Rattus norvegicus Ube2q1, E2 ubiquitin-conjugating enzyme [B2GV55]

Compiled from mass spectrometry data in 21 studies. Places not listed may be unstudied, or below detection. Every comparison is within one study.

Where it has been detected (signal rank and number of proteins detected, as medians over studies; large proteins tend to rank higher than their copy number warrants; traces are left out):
hippocampus  #2800 of 5600 (5 studies, 2200 to 3700)
INS-1E cells  #4400 of 10000 (1 study)
R28 cells  #2800 of 4200 (1 study)
NR8383 cells  #3400 of 6000 (1 study)
heart primordium  #3800 of 7200 (1 study)
INS-1 cells  #3100 of 4600 (1 study)
submandibular gland  #3100 of 4700 (1 study)
frontal cortex  #3500 of 5800 (2 studies, 2400 to 4600)
liver  #3600 of 5900 (2 studies, 3000 to 4300)
cerebellar white matter  #3300 of 4900 (1 study)
primitive heart tube  #4000 of 7100 (1 study)
neurointermediate lobe of pituitary  #4400 of 7400 (2 studies, 4300 to 4500)
kidney  #4600 of 7600 (2 studies, 4300 to 4900)
bone marrow mesenchymal stromal cells  #4500 of 7300 (1 study)
cultured neuronal cells  #4200 of 6300 (1 study)

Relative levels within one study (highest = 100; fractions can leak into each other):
fractions of INS-1E cells: cytoplasm 100, whole 35, membranes 7, nucleus 3

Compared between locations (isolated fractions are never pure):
Rattus norvegicus INS-1E cells | cytoplasm vs total lysate | 2× higher (n=3)
Rattus norvegicus INS-1E cells | membrane fraction vs total lysate | 6.5× lower (n=3)
Rattus norvegicus INS-1E cells | nucleus vs total lysate | 11× lower (n=3)